**Haptoglobin (Hp), Mus musculus**

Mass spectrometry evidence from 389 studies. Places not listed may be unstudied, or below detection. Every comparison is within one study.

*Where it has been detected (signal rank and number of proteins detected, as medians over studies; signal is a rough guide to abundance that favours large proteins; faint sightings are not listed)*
• synovial fluid; no. 10 of 2000 (1 study)
• tear fluid; no. 12 of 1300 (2 studies, 6 to 19)
• blood plasma (Mus musculus with Candida albicans); no. 13 of 450 (1 study)
• abscess interface (Mus musculus with Staphylococcus aureus); no. 37 of 2200 (1 study)
• bone marrow neutrophils; no. 49 of 3700 (4 studies, 32 to 66)
• bronchoalveolar lavage fluid; no. 15 of 320 (5 studies, 11 to 26)
• kidney cortex; no. 37 of 1800 (1 study)
• pelvis; no. 110 of 6100 (1 study)
• forearm bone; no. 120 of 6400 (1 study)
• calvaria; no. 110 of 4600 (1 study)
• cecal submucosal edema; no. 92 of 2100 (1 study)
• kidney abscess (Mus musculus with Staphylococcus aureus); no. 100 of 2100 (1 study)
• kidney (Mus musculus with Mouse kidney parvovirus); no. 120 of 2100 (1 study)
• cerebrospinal fluid; no. 94 of 1300 (6 studies, 23 to 840)
• blood plasma; no. 54 of 430 (18 studies, middle half 35 to 150)
• lung neutrophils; no. 170 of 4000 (2 studies, 130 to 210)
• myeloid-derived suppressor cells; no. 52 of 340 (1 study)
• blood serum; no. 53 of 350 (7 studies, 7 to 220)
• urine; no. 72 of 610 (5 studies, 14 to 280)
• ascites; no. 120 of 1500 (2 studies, 77 to 160)
• visceral adipose tissue; no. 240 of 6300 (2 studies, 150 to 340)
• femur; no. 190 of 3700 (2 studies, 110 to 270)
• urinary catheter (Mus musculus with Enterococcus faecalis); no. 39 of 140 (1 study)
• liver sinusoidal endothelial cells; no. 290 of 6500 (1 study)
• blood myeloid cells; no. 300 of 6000 (1 study)
• subcutaneous white adipose tissue; no. 360 of 6100 (3 studies, 290 to 990)
• heart infarct border zone; no. 250 of 2900 (1 study)
• adipose tissue; no. 420 of 6500 (1 study)
• subcutaneous adipose tissue; no. 420 of 6200 (2 studies, 320 to 520)
• colon; no. 400 of 5500 (6 studies, 220 to 5400)
• bone marrow; no. 290 of 2600 (5 studies, 120 to 300)
• gonadal adipose tissue; no. 450 of 6400 (1 study)
• bone marrow myeloid cells; no. 99 of 300 (1 study)
• oral lavage; no. 85 of 200 (1 study)
• gonadal white adipocytes; no. 520 of 7600 (1 study)
• lineage-negative bone marrow cells; no. 400 of 4000 (1 study)
• efferent mesenteric lymph; no. 120 of 350 (1 study)
• diaphragm; no. 490 of 6100 (1 study)
• epididymal white adipose tissue; no. 430 of 4800 (5 studies, 67 to 2200)
• saliva; no. 340 of 2700 (1 study)
• alveolar type 2 cells; no. 460 of 3700 (1 study)
• afferent mesenteric lymph; no. 140 of 330 (1 study)
• seminal vesicle; no. 190 of 560 (1 study)
• amniotic fluid; no. 190 of 530 (1 study)
• hippocampal slice culture; no. 360 of 1800 (1 study)
• lung; no. 630 of 5000 (22 studies, middle half 330 to 1200)
• primary hepatocytes; no. 630 of 4900 (2 studies, 590 to 670)
• cecal contents (microbial community with Mus musculus); no. 390 of 1800 (1 study)
• type II pneumocytes; no. 370 of 1600 (1 study)
• fetal liver HSPCs; no. 590 of 3800 (1 study)
• left atrium; no. 750 of 5500 (1 study)
• gonadal white adipose tissue; no. 330 of 1000 (1 study)
• hepatocytes; no. 760 of 5300 (4 studies, 330 to 1300)
• right atrium; no. 790 of 5500 (1 study)
• splenic red pulp macrophages; no. 860 of 6400 (1 study)
• liver; no. 750 of 4700 (92 studies, middle half 500 to 1200)
• lacrimal gland; no. 430 of 1500 (1 study)
• thoracic aorta; no. 1000 of 7900 (1 study)
• middle cerebral artery; no. 450 of 1100 (1 study)
• sublingual gland; no. 910 of 3900 (1 study)
• sciatic nerve; no. 1200 of 6400 (5 studies, 720 to 3900)
• heart left ventricle; no. 970 of 4200 (5 studies, 220 to 1900)
• left ventricle; no. 1100 of 4800 (5 studies, 240 to 2500)
• soleus muscle; no. 980 of 3800 (4 studies, 740 to 2500)
• brown adipose tissue; no. 1100 of 4300 (11 studies, middle half 460 to 1600)
• testis; no. 1500 of 8400 (5 studies, 570 to 1600)
• bone marrow monocytes; no. 1100 of 4100 (1 study)
• heart; no. 1000 of 3700 (24 studies, middle half 670 to 1600)
• rectus femoris muscle; no. 870 of 2700 (1 study)
• aortic arch; no. 560 of 1000 (2 studies, 270 to 850)
• orthotopic ovarian tumor; no. 540 of 930 (1 study)
• skeletal muscle; no. 990 of 3100 (10 studies, middle half 760 to 1600)
• back skin; no. 1100 of 3600 (1 study)
• spleen; no. 1400 of 6300 (12 studies, middle half 1100 to 1600)
• tibialis anterior muscle; no. 890 of 2300 (2 studies, 590 to 1200)
• bloodstream-form parasites (Trypanosoma brucei brucei with Mus musculus); no. 1400 of 5300 (1 study)
• ovary; no. 1600 of 6900 (2 studies, 1100 to 2000)
• prefrontal cortex; no. 1500 of 6200 (3 studies, 1000 to 2000)
• kidney; no. 1400 of 5800 (19 studies, middle half 860 to 2500)
• submandibular gland; no. 1200 of 3600 (1 study)
• gastrocnemius muscle; no. 1000 of 2700 (5 studies, 540 to 1300)
• bone marrow inflammatory monocytes; no. 1600 of 6700 (1 study)
• pancreas; no. 1700 of 7400 (2 studies, 1200 to 2200)
• right ventricle; no. 1400 of 5000 (2 studies, 1100 to 1700)
• olfactory bulb; no. 1100 of 2800 (1 study)
• aorta; no. 920 of 1900 (5 studies, 160 to 1900)
• paw skin; no. 1700 of 6900 (2 studies, 1000 to 2400)
• kidney glomerulus; no. 2000 of 8800 (1 study)
• quadriceps muscle; no. 1300 of 4000 (1 study)
• muscle satellite cells; no. 1100 of 2700 (1 study)
• cochlea; no. 840 of 1300 (1 study)
• glomeruli; no. 2300 of 9700 (1 study)
• colon (Mus musculus with Citrobacter rodentium); no. 1600 of 4700 (1 study)
• spinal cord macrophages; no. 2300 of 8400 (1 study)
• peripheral nerve; no. 1400 of 2900 (1 study)
• alveolar macrophages; no. 1600 of 4000 (1 study)
• brain; no. 2000 of 6100 (9 studies, middle half 1700 to 3500)
• blood basophils; no. 1600 of 3700 (1 study)
• mammary xenograft tumor (Homo sapiens with Mus musculus); no. 2400 of 8100 (1 study)
• pancreatic epithelial cells; no. 1900 of 5400 (1 study)
• forepaw; no. 1600 of 3500 (1 study)
• leukemia stem cells; no. 2200 of 6100 (2 studies, 690 to 3700)
• hypothalamus; no. 2200 of 6200 (2 studies, 1800 to 2600)
• skin; no. 2100 of 5400 (2 studies, 1500 to 2700)
• frontal cortex; no. 1900 of 4200 (1 study)
• brain endothelial cells; no. 1900 of 4300 (2 studies, 89 to 3800)
• tendon; no. 1800 of 3600 (1 study)
• cardiomyocytes; no. 2300 of 5500 (1 study)
• blood progenitor cells; no. 2900 of 8300 (1 study)
• lung tumor; no. 2200 of 5000 (2 studies, 2000 to 2500)
• prostate; no. 1800 of 3100 (2 studies, 1700 to 1900)
• AML cells; no. 2500 of 5600 (1 study)
• thymus; no. 3000 of 7900 (2 studies, 2600 to 3400)
• intestinal epithelial cells; no. 2900 of 7300 (1 study)
• glomerulus; no. 2700 of 6100 (5 studies, 1100 to 3700)
• peritoneal macrophages; no. 3000 of 6800 (1 study)
• hippocampus; no. 2900 of 5900 (6 studies, 730 to 5000)
• sperm; no. 2300 of 3800 (2 studies, 1400 to 3300)
• spinal cord; no. 2500 of 4100 (2 studies, 410 to 4500)
• colon epithelial cells; no. 3400 of 7700 (1 study)
• hippocampal graft (Homo sapiens with Mus musculus); no. 3400 of 7600 (1 study)
• neuroblastoma tumor; no. 3600 of 8200 (2 studies, 550 to 6700)
• ileum; no. 2500 of 3800 (2 studies, 760 to 4200)
• stomach; no. 3500 of 7700 (1 study)
• astrocytes; no. 3000 of 5500 (1 study)
• intestine; no. 3900 of 7800 (2 studies, 3800 to 4100)
• cortex; no. 3700 of 6700 (1 study)
• dorsal root ganglion; no. 4000 of 7600 (2 studies, 2600 to 5500)
• microglia; no. 4200 of 7400 (3 studies, 1600 to 4200)
• proximal colon; no. 4000 of 5900 (1 study)
• thalamus; no. 5700 of 8800 (1 study)

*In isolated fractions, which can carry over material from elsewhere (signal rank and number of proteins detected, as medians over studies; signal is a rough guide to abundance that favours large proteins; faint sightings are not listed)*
• blood serum, glycoprotein enrichment; no. 8 of 600 (1 study)
• bone marrow neutrophils, neutrophil extracellular traps (Mus musculus with SFTS virus); no. 48 of 4200 (1 study)
• bone marrow neutrophils, neutrophil extracellular traps; no. 66 of 4600 (1 study)
• bronchoalveolar lavage fluid, extracellular vesicles; no. 20 of 330 (1 study)
• blood serum, depleted of abundant proteins; no. 35 of 680 (4 studies, 27 to 450)
• blood plasma, depleted of abundant proteins; no. 18 of 150 (2 studies, 15 to 21)
• cerebrospinal fluid, depleted of abundant proteins; no. 22 of 220 (1 study)
• blood serum, HDL; no. 61 of 610 (1 study)
• lung, soluble fraction; no. 110 of 1900 (1 study)
• liver, extracellular matrix; no. 150 of 2800 (1 study)
• blood plasma, extracellular vesicles; no. 120 of 1700 (2 studies, 2 to 230)
• lung, insoluble fraction; no. 150 of 2000 (1 study)
• blood plasma, extracellular vesicles (Mus musculus with Homo sapiens with Plasmodium vivax); no. 55 of 250 (1 study)
• lung, extracellular vesicles; no. 190 of 2600 (1 study)
• bone marrow c-Kit+ cells, culture medium; no. 130 of 1000 (1 study)
• bone marrow, membranes; no. 460 of 8500 (1 study)
• adipocytes, extracellular vesicles; no. 250 of 1800 (1 study)
• liver, mitochondria; no. 400 of 2200 (3 studies, 170 to 440)
• blood serum, VLDL; no. 280 of 960 (1 study)
• primary hepatocytes, insoluble fraction; no. 470 of 2200 (1 study)
• liver, post-nuclear supernatant; no. 620 of 3800 (1 study)
• liver, membranes; no. 660 of 3500 (1 study)
• heart left ventricle, soluble fraction; no. 760 of 3800 (1 study)
• heart, mitochondria; no. 750 of 3000 (1 study)
• liver, cytoplasm; no. 1200 of 6600 (1 study)
• bone marrow, cytoplasm; no. 1600 of 7300 (1 study)
• lung, nuclear extract; no. 2200 of 7400 (1 study)

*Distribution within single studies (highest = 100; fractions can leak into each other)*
• lung 100, spleen 13
• liver 100, kidney 23, brain 15
• heart 100, bone marrow 81, subcutaneous white adipose tissue 68, skeletal muscle 67, down to lung 15

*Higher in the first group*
• day 17 vs day 15, in amniotic fluid of mouse fetuses: 28x (n=3)
• day 17 vs day 11, in amniotic fluid of mouse fetuses: 2.8x (n=3)
• high-fat diet vs normal chow diet, in aorta arch of adult male Ldlr-/- mice: 9.3x (n=5)
• high-fat diet vs regular chow diet, 3 months, in aorta of Ldlr-deficient mice: 2.5x (n=4)
• high-fat diet vs regular chow diet, 6 months, in aorta of Ldlr-deficient mice: 2.9x (n=4)
• high-fat diet vs chow diet, both without exercise, in blood plasma of male C57BL/6J mice: 4.1x (n=11)
• Candida albicans infection vs naive, in wild-type mice, in blood plasma of C57BL/6J wild-type mice: 82x (n=6)
• Candida albicans infection vs naive, in TCRα-deficient mice, in blood plasma of TCRα-deficient mice: 62x (n=6)
• yeast infection (72 h) vs naive, in wild-type mice, in blood plasma of 8-week-old C57BL/6J wild-type mice: 83x (n=6)
• yeast infection (72 h) vs naive, in TCRα-knockout mice, in blood plasma of 8-week-old TCRα-knockout mice: 63x (n=6)
• 5 days after Trypanosoma brucei brucei infection vs before infection, in control Black mice, in blood plasma of C57BL/6 (Black) mice: 1300x (n=4)
• 12 days after Trypanosoma brucei brucei infection vs before infection, in control Black mice, in blood plasma of C57BL/6 (Black) mice: 880x (n=3)
• 3 Gy X-ray vs 0 Gy, 1 day after irradiation, in serum of mice: 210x (n=4)
• adenine-induced chronic kidney disease vs control diet, both vehicle-treated, in blood serum of adult male C57BL/6JCrl mice: 25x (n=5)
• adenine-induced chronic kidney disease vs control diet, both vehicle-treated, in tibial bone marrow of adult male C57BL/6JCrl mice: 1.9x (n=5)
• LPS plus dexamethasone vs LPS alone (24 h), in bone marrow-derived macrophages differentiated in vitro with M-CSF from C57BL/6J mice: 45x (n=4)
• LPS vs vehicle, in brains of adult mice: 7.2x (n=5)
• high-fat diet vs normal chow diet, in interscapular brown adipose tissue of mice: 2.9x (n=4)
• DSS colitis vs untreated, in FFPE colon tissue of mice: quantified only in DSS (n=3)
• adenine-induced chronic kidney disease vs control diet, both vehicle-treated, in tibial cortical bone of adult male C57BL/6JCrl mice with bone marrow removed: 4.1x (n=5)
• treated vs untreated, in distal colon of mice: 60x (n=8)
• ischemia/reperfusion (2 days) vs sham surgery, in left ventricle of heart from 10-week-old male mice: 3.4x (n=2)
• pilocarpine-induced status epilepticus vs mock treatment, both 24 h after, diazepam given to both, in hippocampus of adult male C57BL/6N mice: 3.1x (n=4)
• treated vs untreated, in ileum of mice: 13x (n=8)
• high-fat diet-induced obesity vs chow-fed control, in inguinal white adipose tissue of adult male C57BL/6J mice: 2.8x (n=5)
• unilateral ureteral obstruction vs sham operation, in kidney of adult mice: 6x (n=5)
• sepsis-associated acute kidney injury vs sepsis without kidney injury, both 24 h after LPS, in kidney of adult male C57BL/6 mice: 5.4x (n=6)
• ischemia-reperfusion injury vs sham, both on control diet, in kidney of male mice: 17x (n=3)
• ischemia-reperfusion injury vs sham, both on methionine-deprived diet, in kidney of male mice: 31x (n=3)
• DEN-induced tumor vs saline-treated liver, in mitochondria isolated from liver of adult C3H/HeJ mice: 2.3x (n=8)
• DEN-induced tumor vs nontumor tissue of DEN-treated mice, in mitochondria isolated from liver of adult C3H/HeJ mice: 2.5x (n=9)
• Apc/Smad4 intestinal cancer cachexia vs wild-type littermates, females, in liver of C57BL/6N-background mice: 2.5x (n=2)
• Apc/Smad4 intestinal cancer cachexia vs wild-type littermates, males, in liver of C57BL/6N-background mice: 3.3x (n=2)
• SEKI melanoma xenograft cachexia vs tumour-free controls, females, in liver of BALB/c nude mice: 3x (n=2)
• SEKI melanoma xenograft cachexia vs tumour-free controls, males, in liver of BALB/c nude mice: 3.3x (n=2)
• CDAHFD vs regular chow, in liver of mice: 2.5x (n=6)
• HPRT1 DsiRNA lipid nanoparticles vs no lipid nanoparticles, wild type, in liver of mice: 8.7x (n=3)
• HPRT1 DsiRNA lipid nanoparticles vs no lipid nanoparticles, LDLR knockout, in liver of mice: 8.4x (n=3)
• high-fat diet vs normal chow diet, in liver of adult male C57BL/6J mice: 2x (n=2)
• hepatocyte Tsc1 knockout with RagA GTP vs wild type, in livers of adult female mice after 24 h fasting: 1.7x (n=4)
• advanced NASH (fibrotic) vs normal, in liver of mice: 3.3x (n=8)
• high-fat diet with ethanol in drinking water vs untreated, in peptidisc membrane protein library from liver of mice: 23x (n=3)
• high-fat diet vs regular chow diet, 6 months, in liver of Ldlr-deficient mice: 1.8x (n=6)
• old (19-21 months) vs young adult (3-4 months), in liver of mice: 2.1x (n=5)
• hepatocyte-specific Atg7 knockout vs control, in cytoplasmic fraction of livers from 3-month-old C57BL/6 mice: 6.7x
• hepatocyte Atg7 knockout with p62 S351A vs control, in cytoplasmic fraction of livers from 3-month-old C57BL/6 mice: 4.6x
• hepatocyte Atg7 knockout with p62 T352A vs control, in cytoplasmic fraction of livers from 3-month-old C57BL/6 mice: 3.8x
• C26 tumour-bearing cachexia vs PBS control, both vehicle-treated, in liver of adult male CD2F1 mice: 17x (n=4)
• high-fat diet vs low-fat diet, in liver of mice: 1.9x (n=5)
• high-fat diet vs normal chow diet, in liver of mice: 4x (n=8)
• H5N1 NS1 mutant (4 d) vs mock, in lungs of 22-week-old C57BL/6J mice: 6.9x (n=3)
• H5N1 NS1 mutant (7 d) vs mock, in lungs of 22-week-old C57BL/6J mice: 5.6x (n=3)
• old (24 months) vs young (3 months), in whole lung of C57BL/6 mice: 2.8x (n=4)
• LPS vs saline control, in lung of adult male C57BL/6 mice: 6.5x (n=3)
• LPS plus insulin vs saline control, in lung of adult male C57BL/6 mice: 6.3x (n=3)
• cerulein-induced acute pancreatitis vs sham, in pancreas of mice: 5.6x (n=6)
• treated vs untreated, in proximal colon of mice: 76x (n=8)
• Pkp2 conditional knockout vs control, in right ventricle of mice: 2.1x (n=5)
• C26 cancer cachexia vs saline-injected control, in myofibrillar fraction of gastrocnemius muscle of male CD2F1 mice: quantified only in C26 cachexia (n=6)
• imiquimod with vehicle gel vs vehicle gel only, in back skin of adult mice: 16x (n=6)
• female vs male, in young mice, in tear fluid of C57BL/6 mice: 2.2x (n=9)
• female vs male, in aged mice, in tear fluid of C57BL/6 mice: 3.3x (n=9)
• 2 weeks of hormone pellet vs before treatment, in urine of mice: 38x (n=8)
• E. coli-induced prostatic inflammation vs saline control, both with nitrofurantoin, in urine of adult male C57BL/6J mice: 12x (n=4)
• old (20 months) vs young (3 months), in ventricular septum of male C57BL/6J mice: quantified only in SepV old (n=5)
• high-fat diet vs control diet, in visceral white adipose tissue of adult male C57BL/6 mice: 2.7x (n=6)

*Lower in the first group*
• angiotensin II infusion vs saline, in aorta segments of adult male Apoe-/- mice: 3.8x (n=48)
• angiotensin II infusion vs saline, in aorta segments of adult male Ldlr-/- mice: 2.5x (n=48)
• Stab2 knockout vs wild type, in blood plasma of mice: 29x (n=5)
• caloric restriction vs control diet, in blood plasma of UM-HET3 mice: 4x (n=26)
• haptoglobin knockout vs control Black mice, before infection, in blood plasma of haptoglobin-knockout mice vs blood plasma of C57BL/6 (Black) mice: quantified only in Black, uninfected (n=4)
• haptoglobin knockout vs control Black mice, both 5 days after infection, in blood plasma of haptoglobin-knockout mice vs blood plasma of C57BL/6 (Black) mice: quantified only in Black, infected (n=4)
• haptoglobin knockout vs control Black mice, both 12 days after infection, in blood plasma of haptoglobin-knockout mice vs blood plasma of C57BL/6 (Black) mice: 5800x (n=3)
• GATA-2 -77 enhancer mutant vs wild type, in FACS-sorted blood progenitor cells from mice: 2.8x (n=3)
• malaria-associated ARDS at 7 days post-infection vs uninfected control, in serum of adult male DBA/2 mice: 8.9x (n=4)
• malaria-associated ARDS at 9 days post-infection vs uninfected control, in serum of adult male DBA/2 mice: 14x (n=4)
• malaria-associated ARDS at 7 days post-infection vs uninfected control, in DTT/ACN-treated serum of adult male DBA/2 mice: 13x (n=4)
• malaria-associated ARDS at 9 days post-infection vs uninfected control, in DTT/ACN-treated serum of adult male DBA/2 mice: 22x (n=4); this study has 2 more such comparisons
• parasites from haptoglobin-knockout mice vs from control Black mice, in wild-type Trypanosoma brucei brucei bloodstream-form parasites isolated from infected mice 12 days after infection: quantified only in From Black mice (n=3)
• methyl beta-cyclodextrin (24 h) vs vehicle, in membrane fraction of bone marrow cells from INR leukemic mice cultured ex vivo: 1.8x (n=3)
• Compound 27 Elovl1 inhibitor (7 days) vs vehicle, in membrane fraction of bone marrow cells from INR leukemic mice co-cultured with bone marrow endothelial cells: 3x (n=3)
• pexidartinib (PLX3397) microglia depletion vs untreated control, in cerebrospinal fluid of 3-month-old C57BL/6J mice: 1.8x (n=9)
• neonatal vs normal-hearing adult, in cochleae of male BALB/c mice vs cochleae of adult male BALB/c mice: quantified only in Normal adult (n=3)
• 8 weeks high-fat diet vs 8 weeks regular chow, in epididymal visceral white adipose tissue of mice: 2.2x (n=5)
• 4 weeks high-fat diet then 4 weeks chow vs 8 weeks regular chow, in epididymal visceral white adipose tissue of mice: 4.4x (n=5)
• Rbm20 P635L knock-in vs wild type, in NP-40 soluble fraction of left ventricles of 14-17 week old mice: 3.9x (n=6)
• 4 weeks vs 1 week of age, in kidney of C57BL/6J mice: 1.6x (n=10)
• Cideb ASO vs control ASO, both on CDAHFD, in liver of mice fed a choline-deficient, L-amino acid-defined, high-fat diet: 1.8x (n=6)
• 4 weeks vs 1 week of age, in liver of C57BL/6J mice: 1.7x (n=10)
• hepatocyte Tsc1 knockout vs wild type, in livers of adult female mice after 24 h fasting: 1.9x (n=4)
• liver-specific Lonp1 knockout vs wild type, in liver of mice: 4.5x (n=3)
• partial hepatectomy vs control, in liver of mice: 1.9x (n=7)
• treadmill exercise training vs sedentary, both on a high-fat diet, in liver of mice: 1.9x (n=8)
• Adh5 knockout vs wild type, both bleomycin-treated, in lung of adult C57BL/6J mice: 1.6x (n=3)
• 4F mini-oocytes (day 21) vs in vivo fully grown oocytes, in oocyte-like cells (mini-oocytes) induced in culture from mouse embryonic stem cells vs fully grown oocytes collected from ovaries of mice: quantified only in In vivo oocytes (n=3)
• 8F mini-oocytes (day 21) vs in vivo fully grown oocytes, in oocyte-like cells (mini-oocytes) induced in culture from mouse embryonic stem cells vs fully grown oocytes collected from ovaries of mice: quantified only in In vivo oocytes (n=3)
• 24 h 2D culture of primary hepatocytes vs whole liver, in primary hepatocytes isolated from liver of adult male C57BL/6NTac mice and 2D-cultured vs liver of adult male C57BL/6NTac mice: 2.4x (n=8)
• chronic hypoxia vs standard chow diet (normoxia), in right ventricle of adult mice: 8.7x (n=4)
• zileuton vs vehicle gel, both with imiquimod, in back skin of adult mice: 2.1x (n=6)
• cligosiban vs vehicle gel, both with imiquimod, in back skin of adult mice: 1.8x (n=6)
• cold (5 °C) vs thermoneutral (30 °C), 3 weeks, in subcutaneous white adipose tissue of male C57BL/6J mice: 2.9x (n=5)
• Mov10l1 conditional knockout vs littermate control, in testes of adult mice: 3.4x (n=5)
• 5% protein vs 20% protein diet, both high-carbohydrate, wild type, in white adipose tissue of mice: 1.7x (n=4)

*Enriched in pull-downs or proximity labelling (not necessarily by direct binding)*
• GR ChIP vs IgG ChIP, high-fat diet, in anti-GR chromatin pull-downs from liver of mice on a high-fat diet vs anti-IgG chromatin pull-downs from liver of mice on a high-fat diet: quantified only in HF GR (n=3)
• LysoTag (L+) lysosome IP vs control (L-) IP, in lysosome immunoprecipitates from liver of adult mice: 140x (n=3)
• Anxa1-Cre APEX2 pull-down vs Cre-negative control, Lrrk2 G2019S vehicle, in streptavidin pull-downs of APEX2-biotinylated proteins from the striatum of adult mice with Anxa1-Cre-targeted dopamine axons: quantified only in G2019S vehicle (n=3)
• Anxa1-Cre APEX2 pull-down vs Cre-negative control, Lrrk2 G2019S vehicle, in streptavidin pull-downs of APEX2-biotinylated proteins from the substantia nigra pars compacta of adult mice with Anxa1-Cre-targeted dopamine neurons: quantified only in G2019S vehicle (n=3)

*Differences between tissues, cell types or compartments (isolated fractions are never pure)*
• kidney vs brain, in Mus musculus: 1.5x higher (n=2)
• kidney vs liver, ZT10, in Mus musculus nuclear extract: quantified only in Liver ZT10 (n=3)
• abscess vs cortex, 4 days post infection, in Mus musculus: 1.8x lower (n=3)
• liver vs brain, in Mus musculus: 2.8x higher (n=2)
• liver vs brain, in Mus musculus: 6.5x higher (n=2)
• lung vs kidney, in Mus musculus: quantified only in lung (n=3)
• lung vs liver, ZT7, in Mus musculus nuclear extract: 3.4x higher (n=3)
• thymus vs spleen, in Mus musculus: quantified only in spleen (n=3)